Title: Aspm Assembly factor for spindle microtubules, Rattus norvegicus

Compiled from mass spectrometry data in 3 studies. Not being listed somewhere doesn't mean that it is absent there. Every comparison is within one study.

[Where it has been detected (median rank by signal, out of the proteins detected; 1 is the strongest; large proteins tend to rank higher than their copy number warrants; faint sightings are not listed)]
  heart primordium; no. 3700 of 7200 (1 study)
  INS-1 cells; no. 3400 of 5000 (1 study)

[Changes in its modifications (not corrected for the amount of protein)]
  S1084 phosphorylation (D3ZZQ1): myocardial hypertrophy and fibrosis model vs control [rat cardiac cells in an in vitro model of myocardial hypertrophy and fibrosis]: 2x higher (n=3)